## Gars (Glycyl-tRNA synthetase), Mus musculus

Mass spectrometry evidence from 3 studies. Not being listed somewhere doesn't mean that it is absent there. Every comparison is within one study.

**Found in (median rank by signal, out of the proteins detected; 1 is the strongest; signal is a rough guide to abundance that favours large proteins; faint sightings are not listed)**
  tendon	no. 420 of 2300 (1 study)
  Hepa 1-6 cells	no. 810 of 4500 (1 study)

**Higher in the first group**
  MYC-driven hepatocellular carcinoma (MYC on) vs normal liver (MYC off), in liver of LAP-tTA/tetO-MYC mice: 1.9× (n=9)